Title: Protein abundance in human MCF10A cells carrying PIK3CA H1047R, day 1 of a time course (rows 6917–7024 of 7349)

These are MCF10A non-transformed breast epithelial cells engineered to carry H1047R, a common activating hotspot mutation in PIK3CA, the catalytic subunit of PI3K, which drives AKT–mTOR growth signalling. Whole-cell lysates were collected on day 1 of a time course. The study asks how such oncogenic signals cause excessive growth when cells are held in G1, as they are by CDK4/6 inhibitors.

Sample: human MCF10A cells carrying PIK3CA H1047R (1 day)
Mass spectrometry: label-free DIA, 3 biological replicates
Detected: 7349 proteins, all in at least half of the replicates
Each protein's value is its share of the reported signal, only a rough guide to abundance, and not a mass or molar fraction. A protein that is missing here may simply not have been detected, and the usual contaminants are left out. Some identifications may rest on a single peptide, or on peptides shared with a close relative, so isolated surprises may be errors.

{"Rank": 6917, "Gene": "SAP30", "Protein id": "O75446", "Protein": "Histone deacetylase complex subunit SAP30", "Share (ppm)": 0.32, "Found in": "3/3"}
{"Rank": 6918, "Gene": "FARP2", "Protein id": "H7C3M7", "Protein": "FERM, ARHGEF and pleckstrin domain-containing protein 2", "Share (ppm)": 0.32, "Found in": "3/3"}
{"Rank": 6919, "Gene": "SLC12A6", "Protein id": "Q9UHW9", "Protein": "Solute carrier family 12 member 6", "Share (ppm)": 0.32, "Found in": "3/3"}
{"Rank": 6920, "Gene": "ORMDL3", "Protein id": "Q8N138", "Protein": "ORM1-like protein 3", "Share (ppm)": 0.32, "Found in": "3/3"}
{"Rank": 6921, "Gene": "MYO9A", "Protein id": "B2RTY4", "Protein": "Unconventional myosin-IXa", "Share (ppm)": 0.32, "Found in": "3/3"}
{"Rank": 6922, "Gene": "ABCA2", "Protein id": "Q9BZC7", "Protein": "ATP-binding cassette sub-family A member 2", "Share (ppm)": 0.31, "Found in": "3/3"}
{"Rank": 6923, "Gene": "AGTPBP1", "Protein id": "Q9UPW5", "Protein": "Cytosolic carboxypeptidase 1", "Share (ppm)": 0.31, "Found in": "3/3"}
{"Rank": 6924, "Gene": "PCMTD2", "Protein id": "Q9NV79", "Protein": "Protein-L-isoaspartate O-methyltransferase domain-containing protein 2", "Share (ppm)": 0.31, "Found in": "2/3"}
{"Rank": 6925, "Gene": "SERPINB13", "Protein id": "Q9UIV8", "Protein": "Serpin B13", "Share (ppm)": 0.31, "Found in": "3/3"}
{"Rank": 6926, "Gene": "LMTK2", "Protein id": "Q8IWU2", "Protein": "Serine/threonine-protein kinase LMTK2", "Share (ppm)": 0.31, "Found in": "2/3"}
{"Rank": 6927, "Gene": "CASP2", "Protein id": "P42575", "Protein": "Caspase-2", "Share (ppm)": 0.31, "Found in": "3/3"}
{"Rank": 6928, "Gene": "NDUFC1", "Protein id": "O43677", "Protein": "NADH dehydrogenase [ubiquinone] 1 subunit C1, mitochondrial", "Share (ppm)": 0.31, "Found in": "3/3"}
{"Rank": 6929, "Gene": "STK17B", "Protein id": "O94768", "Protein": "Serine/threonine-protein kinase 17B", "Share (ppm)": 0.31, "Found in": "3/3"}
{"Rank": 6930, "Gene": "PRSS41", "Protein id": "Q7RTY9", "Protein": "Serine protease 41", "Share (ppm)": 0.31, "Found in": "3/3"}
{"Rank": 6931, "Gene": "SNX29", "Protein id": "Q8TEQ0", "Protein": "Sorting nexin-29", "Share (ppm)": 0.31, "Found in": "3/3"}
{"Rank": 6932, "Gene": "RABL2A/RABL2B", "Protein id": "Q9UBK7", "Protein": "Rab-like protein 2A", "Share (ppm)": 0.31, "Found in": "3/3"}
{"Rank": 6933, "Gene": "LOXL2", "Protein id": "Q9Y4K0", "Protein": "Lysyl oxidase homolog 2", "Share (ppm)": 0.31, "Found in": "3/3"}
{"Rank": 6934, "Gene": "C6orf47", "Protein id": "O95873", "Protein": "Uncharacterized protein C6orf47", "Share (ppm)": 0.31, "Found in": "3/3"}
{"Rank": 6935, "Gene": "CYP27B1", "Protein id": "O15528", "Protein": "25-hydroxyvitamin D-1 alpha hydroxylase, mitochondrial", "Share (ppm)": 0.31, "Found in": "3/3"}
{"Rank": 6936, "Gene": "TWNK", "Protein id": "Q96RR1", "Protein": "Twinkle mtDNA helicase", "Share (ppm)": 0.31, "Found in": "3/3"}
{"Rank": 6937, "Gene": "MAPDA", "Protein id": "Q6DHV7", "Protein": "N6-Methyl-AMP deaminase", "Share (ppm)": 0.31, "Found in": "3/3"}
{"Rank": 6938, "Gene": "PKIB", "Protein id": "Q9C010", "Protein": "cAMP-dependent protein kinase inhibitor beta", "Share (ppm)": 0.31, "Found in": "3/3"}
{"Rank": 6939, "Gene": "WDR24", "Protein id": "Q96S15", "Protein": "GATOR2 complex protein WDR24", "Share (ppm)": 0.31, "Found in": "3/3"}
{"Rank": 6940, "Gene": "AKR7A3", "Protein id": "O95154", "Protein": "Aldo-keto reductase family 7 member A3", "Share (ppm)": 0.31, "Found in": "3/3"}
{"Rank": 6941, "Gene": "MB", "Protein id": "P02144", "Protein": "Myoglobin", "Share (ppm)": 0.31, "Found in": "3/3"}
{"Rank": 6942, "Gene": "FBLN1", "Protein id": "P23142", "Protein": "Fibulin-1", "Share (ppm)": 0.3, "Found in": "3/3"}
{"Rank": 6943, "Gene": "CCNC", "Protein id": "P24863", "Protein": "Cyclin-C", "Share (ppm)": 0.3, "Found in": "3/3"}
{"Rank": 6944, "Gene": "CLIP4", "Protein id": "Q8N3C7", "Protein": "CAP-Gly domain-containing linker protein 4", "Share (ppm)": 0.3, "Found in": "3/3"}
{"Rank": 6945, "Gene": "CENPF", "Protein id": "P49454", "Protein": "Centromere protein F", "Share (ppm)": 0.3, "Found in": "3/3"}
{"Rank": 6946, "Gene": "EXT1", "Protein id": "Q16394", "Protein": "Exostosin-1", "Share (ppm)": 0.3, "Found in": "3/3"}
{"Rank": 6947, "Gene": "BRD9", "Protein id": "Q9H8M2", "Protein": "Bromodomain-containing protein 9", "Share (ppm)": 0.3, "Found in": "3/3"}
{"Rank": 6948, "Gene": "PCNX3", "Protein id": "Q9H6A9", "Protein": "Pecanex-like protein 3", "Share (ppm)": 0.3, "Found in": "3/3"}
{"Rank": 6949, "Gene": "TUT4", "Protein id": "Q5TAX3", "Protein": "Terminal uridylyltransferase 4", "Share (ppm)": 0.3, "Found in": "3/3"}
{"Rank": 6950, "Gene": "RNF115", "Protein id": "Q9Y4L5", "Protein": "E3 ubiquitin-protein ligase RNF115", "Share (ppm)": 0.3, "Found in": "3/3"}
{"Rank": 6951, "Gene": "PROS1", "Protein id": "P07225", "Protein": "Vitamin K-dependent protein S", "Share (ppm)": 0.29, "Found in": "2/3"}
{"Rank": 6952, "Gene": "TMOD2", "Protein id": "Q9NZR1", "Protein": "Tropomodulin-2", "Share (ppm)": 0.29, "Found in": "3/3"}
{"Rank": 6953, "Gene": "ATF2", "Protein id": "P15336", "Protein": "Cyclic AMP-dependent transcription factor ATF-2", "Share (ppm)": 0.29, "Found in": "3/3"}
{"Rank": 6954, "Gene": "PDCD7", "Protein id": "Q8N8D1", "Protein": "Programmed cell death protein 7", "Share (ppm)": 0.29, "Found in": "3/3"}
{"Rank": 6955, "Gene": "UBXN2A", "Protein id": "P68543", "Protein": "UBX domain-containing protein 2A", "Share (ppm)": 0.29, "Found in": "3/3"}
{"Rank": 6956, "Gene": "MSRB2", "Protein id": "Q9Y3D2", "Protein": "Methionine-R-sulfoxide reductase B2, mitochondrial", "Share (ppm)": 0.29, "Found in": "3/3"}
{"Rank": 6957, "Gene": "MPLKIP", "Protein id": "Q8TAP9", "Protein": "M-phase-specific PLK1-interacting protein", "Share (ppm)": 0.29, "Found in": "3/3"}
{"Rank": 6958, "Gene": "B3GLCT", "Protein id": "Q6Y288", "Protein": "Beta-1,3-glucosyltransferase", "Share (ppm)": 0.29, "Found in": "3/3"}
{"Rank": 6959, "Gene": "BDH1", "Protein id": "Q02338", "Protein": "D-beta-hydroxybutyrate dehydrogenase, mitochondrial", "Share (ppm)": 0.29, "Found in": "3/3"}
{"Rank": 6960, "Gene": "RXYLT1", "Protein id": "Q9Y2B1", "Protein": "Ribitol-5-phosphate xylosyltransferase 1", "Share (ppm)": 0.29, "Found in": "3/3"}
{"Rank": 6961, "Gene": "SFT2D3", "Protein id": "Q587I9", "Protein": "Vesicle transport protein SFT2C", "Share (ppm)": 0.29, "Found in": "3/3"}
{"Rank": 6962, "Gene": "TBC1D8", "Protein id": "O95759", "Protein": "TBC1 domain family member 8", "Share (ppm)": 0.29, "Found in": "3/3"}
{"Rank": 6963, "Gene": "CHD6", "Protein id": "Q8TD26", "Protein": "Chromodomain-helicase-DNA-binding protein 6", "Share (ppm)": 0.29, "Found in": "3/3"}
{"Rank": 6964, "Gene": "CERS5", "Protein id": "B4DQR7", "Protein": "Ceramide synthase 5", "Share (ppm)": 0.29, "Found in": "3/3"}
{"Rank": 6965, "Gene": "MAPK11", "Protein id": "Q15759", "Protein": "Mitogen-activated protein kinase 11", "Share (ppm)": 0.28, "Found in": "3/3"}
{"Rank": 6966, "Gene": "SLC29A3", "Protein id": "Q9BZD2", "Protein": "Equilibrative nucleoside transporter 3", "Share (ppm)": 0.28, "Found in": "3/3"}
{"Rank": 6967, "Gene": "TYW3", "Protein id": "Q6IPR3", "Protein": "tRNA wybutosine-synthesizing protein 3 homolog", "Share (ppm)": 0.28, "Found in": "2/3"}
{"Rank": 6968, "Gene": "UNK", "Protein id": "Q9C0B0", "Protein": "RING finger protein unkempt homolog", "Share (ppm)": 0.28, "Found in": "3/3"}
{"Rank": 6969, "Gene": "PUSL1", "Protein id": "Q8N0Z8", "Protein": "tRNA pseudouridine synthase-like 1", "Share (ppm)": 0.28, "Found in": "3/3"}
{"Rank": 6970, "Gene": "FAM89B", "Protein id": "Q8N5H3", "Protein": "Leucine repeat adapter protein 25", "Share (ppm)": 0.28, "Found in": "2/3"}
{"Rank": 6971, "Gene": "DCLK1", "Protein id": "O15075", "Protein": "Serine/threonine-protein kinase DCLK1", "Share (ppm)": 0.27, "Found in": "3/3"}
{"Rank": 6972, "Gene": "IDNK", "Protein id": "Q5T6J7", "Protein": "Probable gluconokinase", "Share (ppm)": 0.27, "Found in": "3/3"}
{"Rank": 6973, "Gene": "RNF146", "Protein id": "Q9NTX7", "Protein": "E3 ubiquitin-protein ligase RNF146", "Share (ppm)": 0.27, "Found in": "2/3"}
{"Rank": 6974, "Gene": "TRPM8", "Protein id": "A0A0C4DFT0", "Protein": "Transient receptor potential cation channel subfamily M member 8", "Share (ppm)": 0.27, "Found in": "3/3"}
{"Rank": 6975, "Gene": "NSD1", "Protein id": "Q96L73", "Protein": "Histone-lysine N-methyltransferase, H3 lysine-36 specific", "Share (ppm)": 0.27, "Found in": "3/3"}
{"Rank": 6976, "Gene": "XPA", "Protein id": "P23025", "Protein": "DNA repair protein complementing XP-A cells", "Share (ppm)": 0.27, "Found in": "2/3"}
{"Rank": 6977, "Gene": "ADGRF4", "Protein id": "Q8IZF3", "Protein": "Adhesion G protein-coupled receptor F4", "Share (ppm)": 0.27, "Found in": "3/3"}
{"Rank": 6978, "Gene": "SOS1", "Protein id": "Q07889", "Protein": "Son of sevenless homolog 1", "Share (ppm)": 0.27, "Found in": "3/3"}
{"Rank": 6979, "Gene": "SIRPA", "Protein id": "P78324", "Protein": "Tyrosine-protein phosphatase non-receptor type substrate 1", "Share (ppm)": 0.27, "Found in": "3/3"}
{"Rank": 6980, "Gene": "TLK1", "Protein id": "Q9UKI8", "Protein": "Serine/threonine-protein kinase tousled-like 1", "Share (ppm)": 0.27, "Found in": "3/3"}
{"Rank": 6981, "Gene": "CMTM4", "Protein id": "Q8IZR5", "Protein": "CKLF-like MARVEL transmembrane domain-containing protein 4", "Share (ppm)": 0.26, "Found in": "3/3"}
{"Rank": 6982, "Gene": "ARL14EP", "Protein id": "Q8N8R7", "Protein": "ARL14 effector protein", "Share (ppm)": 0.26, "Found in": "3/3"}
{"Rank": 6983, "Gene": "NSRP1", "Protein id": "Q9H0G5", "Protein": "Nuclear speckle splicing regulatory protein 1", "Share (ppm)": 0.26, "Found in": "3/3"}
{"Rank": 6984, "Gene": "STON2", "Protein id": "Q8WXE9", "Protein": "Stonin-2", "Share (ppm)": 0.26, "Found in": "3/3"}
{"Rank": 6985, "Gene": "PRDM15", "Protein id": "P57071", "Protein": "PR domain zinc finger protein 15", "Share (ppm)": 0.26, "Found in": "2/3"}
{"Rank": 6986, "Gene": "ANKRD16", "Protein id": "Q6P6B7", "Protein": "Ankyrin repeat domain-containing protein 16", "Share (ppm)": 0.26, "Found in": "3/3"}
{"Rank": 6987, "Gene": "RAD17", "Protein id": "O75943", "Protein": "Cell cycle checkpoint protein RAD17", "Share (ppm)": 0.26, "Found in": "3/3"}
{"Rank": 6988, "Gene": "NSD3", "Protein id": "Q9BZ95", "Protein": "Histone-lysine N-methyltransferase NSD3", "Share (ppm)": 0.26, "Found in": "3/3"}
{"Rank": 6989, "Gene": "MBNL3", "Protein id": "Q9NUK0", "Protein": "Muscleblind-like protein 3", "Share (ppm)": 0.26, "Found in": "3/3"}
{"Rank": 6990, "Gene": "PXMP4", "Protein id": "Q9Y6I8", "Protein": "Peroxisomal membrane protein 4", "Share (ppm)": 0.26, "Found in": "3/3"}
{"Rank": 6991, "Gene": "GLCE", "Protein id": "O94923", "Protein": "D-glucuronyl C5-epimerase", "Share (ppm)": 0.26, "Found in": "3/3"}
{"Rank": 6992, "Gene": "C9orf40", "Protein id": "Q8IXQ3", "Protein": "Uncharacterized protein C9orf40", "Share (ppm)": 0.26, "Found in": "3/3"}
{"Rank": 6993, "Gene": "CEP63", "Protein id": "Q96MT8", "Protein": "Centrosomal protein of 63 kDa", "Share (ppm)": 0.26, "Found in": "3/3"}
{"Rank": 6994, "Gene": "POT1", "Protein id": "Q9NUX5", "Protein": "Protection of telomeres protein 1", "Share (ppm)": 0.26, "Found in": "3/3"}
{"Rank": 6995, "Gene": "JAG1", "Protein id": "P78504", "Protein": "Protein jagged-1", "Share (ppm)": 0.26, "Found in": "3/3"}
{"Rank": 6996, "Gene": "RAB19", "Protein id": "A4D1S5", "Protein": "Ras-related protein Rab-19", "Share (ppm)": 0.25, "Found in": "3/3"}
{"Rank": 6997, "Gene": "TSPAN3", "Protein id": "O60637", "Protein": "Tetraspanin-3", "Share (ppm)": 0.25, "Found in": "3/3"}
{"Rank": 6998, "Gene": "MAN1A1", "Protein id": "P33908", "Protein": "Mannosyl-oligosaccharide 1,2-alpha-mannosidase IA", "Share (ppm)": 0.25, "Found in": "3/3"}
{"Rank": 6999, "Gene": "JMJD1C", "Protein id": "Q15652", "Protein": "Probable JmjC domain-containing histone demethylation protein 2C", "Share (ppm)": 0.25, "Found in": "3/3"}
{"Rank": 7000, "Gene": "FHOD3", "Protein id": "Q2V2M9", "Protein": "FH1/FH2 domain-containing protein 3", "Share (ppm)": 0.25, "Found in": "3/3"}
{"Rank": 7001, "Gene": "BCAM", "Protein id": "P50895", "Protein": "Basal cell adhesion molecule", "Share (ppm)": 0.25, "Found in": "3/3"}
{"Rank": 7002, "Gene": "GAREM1", "Protein id": "Q9H706", "Protein": "GRB2-associated and regulator of MAPK protein 1", "Share (ppm)": 0.25, "Found in": "3/3"}
{"Rank": 7003, "Gene": "SGF29", "Protein id": "Q96ES7", "Protein": "SAGA-associated factor 29", "Share (ppm)": 0.25, "Found in": "3/3"}
{"Rank": 7004, "Gene": "MT-CO3", "Protein id": "P00414", "Protein": "Cytochrome c oxidase subunit 3", "Share (ppm)": 0.25, "Found in": "3/3"}
{"Rank": 7005, "Gene": "GATAD1", "Protein id": "Q8WUU5", "Protein": "GATA zinc finger domain-containing protein 1", "Share (ppm)": 0.25, "Found in": "3/3"}
{"Rank": 7006, "Gene": "DCAF6", "Protein id": "Q58WW2", "Protein": "DDB1- and CUL4-associated factor 6", "Share (ppm)": 0.25, "Found in": "3/3"}
{"Rank": 7007, "Gene": "CRYAB", "Protein id": "P02511", "Protein": "Alpha-crystallin B chain", "Share (ppm)": 0.24, "Found in": "3/3"}
{"Rank": 7008, "Gene": "CCNA2", "Protein id": "P20248", "Protein": "Cyclin-A2", "Share (ppm)": 0.24, "Found in": "3/3"}
{"Rank": 7009, "Gene": "MBTPS1", "Protein id": "Q14703", "Protein": "Membrane-bound transcription factor site-1 protease", "Share (ppm)": 0.24, "Found in": "3/3"}
{"Rank": 7010, "Gene": "ROR1", "Protein id": "Q01973", "Protein": "Inactive tyrosine-protein kinase transmembrane receptor ROR1", "Share (ppm)": 0.24, "Found in": "2/3"}
{"Rank": 7011, "Gene": "RBM23", "Protein id": "Q86U06", "Protein": "Probable RNA-binding protein 23", "Share (ppm)": 0.24, "Found in": "2/3"}
{"Rank": 7012, "Gene": "CCDC61", "Protein id": "Q9Y6R9", "Protein": "Centrosomal protein CCDC61", "Share (ppm)": 0.24, "Found in": "3/3"}
{"Rank": 7013, "Gene": "PRMT6", "Protein id": "Q96LA8", "Protein": "Protein arginine N-methyltransferase 6", "Share (ppm)": 0.24, "Found in": "2/3"}
{"Rank": 7014, "Gene": "PLEKHA3", "Protein id": "Q9HB20", "Protein": "Pleckstrin homology domain-containing family A member 3", "Share (ppm)": 0.24, "Found in": "3/3"}
{"Rank": 7015, "Gene": "ZMIZ2", "Protein id": "Q8NF64", "Protein": "Zinc finger MIZ domain-containing protein 2", "Share (ppm)": 0.24, "Found in": "3/3"}
{"Rank": 7016, "Gene": "MICOS10", "Protein id": "Q5TGZ0", "Protein": "MICOS complex subunit MIC10", "Share (ppm)": 0.24, "Found in": "3/3"}
{"Rank": 7017, "Gene": "VDR", "Protein id": "P11473", "Protein": "Vitamin D3 receptor", "Share (ppm)": 0.24, "Found in": "3/3"}
{"Rank": 7018, "Gene": "SBNO2", "Protein id": "Q9Y2G9", "Protein": "Protein strawberry notch homolog 2", "Share (ppm)": 0.24, "Found in": "3/3"}
{"Rank": 7019, "Gene": "EIF4E3", "Protein id": "Q8N5X7", "Protein": "Eukaryotic translation initiation factor 4E type 3", "Share (ppm)": 0.24, "Found in": "3/3"}
{"Rank": 7020, "Gene": "EEF1AKMT1", "Protein id": "Q8WVE0", "Protein": "EEF1A lysine methyltransferase 1", "Share (ppm)": 0.24, "Found in": "2/3"}
{"Rank": 7021, "Gene": "BBS2", "Protein id": "Q9BXC9", "Protein": "BBSome complex member BBS2", "Share (ppm)": 0.23, "Found in": "3/3"}
{"Rank": 7022, "Gene": "MARVELD2", "Protein id": "A0A0G2JQ38", "Protein": "MARVEL domain-containing protein 2", "Share (ppm)": 0.23, "Found in": "3/3"}
{"Rank": 7023, "Gene": "MAP4K4", "Protein id": "C9J840", "Protein": "Mitogen-activated protein kinase kinase kinase kinase 4", "Share (ppm)": 0.23, "Found in": "3/3"}
{"Rank": 7024, "Gene": "BRWD1", "Protein id": "Q9NSI6", "Protein": "Bromodomain and WD repeat-containing protein 1", "Share (ppm)": 0.23, "Found in": "3/3"}